Sugct, Succinyl-CoA:glutarate CoA-transferase in Rattus norvegicus

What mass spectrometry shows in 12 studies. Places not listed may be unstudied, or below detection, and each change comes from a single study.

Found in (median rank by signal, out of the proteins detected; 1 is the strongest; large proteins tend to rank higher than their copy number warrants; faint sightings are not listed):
- kidney tubules — rank 870 of 5900 (1 study)
- kidney — rank 1000 of 4000 (6 studies, 850 to 1200)
- glomerulus — rank 1300 of 6200 (1 study)
- liver — rank 2300 of 3700 (4 studies, 1600 to 3600)
- neurointermediate lobe of pituitary — rank 4900 of 7800 (1 study)

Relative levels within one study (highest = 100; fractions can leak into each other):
- kidney 100, liver 18
- kidney 100

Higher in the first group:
- low-dose disulfiram vs control diet, in liver of adult male Sprague-Dawley rats fed a standard diet: 1.8-fold (n=8)
- high-dose disulfiram vs control diet, in liver of adult male Sprague-Dawley rats fed a standard diet: 1.9-fold (n=8)
- ZSF1 obese HFpEF vs WKY control, in liver of rats: 1.5-fold (n=5)

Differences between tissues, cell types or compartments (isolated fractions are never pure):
- kidney vs lung, in Rattus norvegicus: quantified only in kidney (n=8, technical repeats)
- kidney vs liver, in Rattus norvegicus: 2.1-fold higher (n=3)
- tubules vs glomeruli, after ex vivo perifusion, in Rattus norvegicus: 2.4-fold higher (n=3)
- lung vs kidney, in Rattus norvegicus: quantified only in kidney (n=4)
- testis vs kidney, in Rattus norvegicus: quantified only in kidney (n=4)